# CAPSL – Calcyphosin-like protein, Homo sapiens

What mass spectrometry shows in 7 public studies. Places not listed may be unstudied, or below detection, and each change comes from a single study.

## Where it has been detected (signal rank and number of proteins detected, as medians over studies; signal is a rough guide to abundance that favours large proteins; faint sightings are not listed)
- nasal epithelium ALI culture [#1000 of 4300 (1 study)]
- nasal epithelium ALI culture (Homo sapiens with Severe acute respiratory syndrome coronavirus 2) [#1100 of 4300 (1 study)]
- upper respiratory tract swabs (Homo sapiens with Severe acute respiratory syndrome coronavirus 2) [#740 of 1200 (1 study)]
- small airway [#1200 of 2600 (1 study)]
- honeycomb cyst airway [#1600 of 3500 (1 study)]
- bronchial epithelial cells [#1800 of 3700 (1 study)]
- bronchoalveolar lavage fluid [#2600 of 4600 (1 study)]

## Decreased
- STIL vs FOXJ1-negative epithelium, in laser-microdissected epithelial cells from human fallopian tube lesions and high-grade serous carcinoma: 2× (n=8)
- large cell carcinoma vs adenocarcinoma, in early-stage non-small cell lung cancer tumours: 2.1× (n=22)

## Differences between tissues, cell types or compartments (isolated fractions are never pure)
- FOXJ1-positive vs FOXJ1-negative epithelium, in laser-microdissected epithelial cells from human fallopian tube lesions and high-grade serous carcinoma: 3.1× higher (n=25)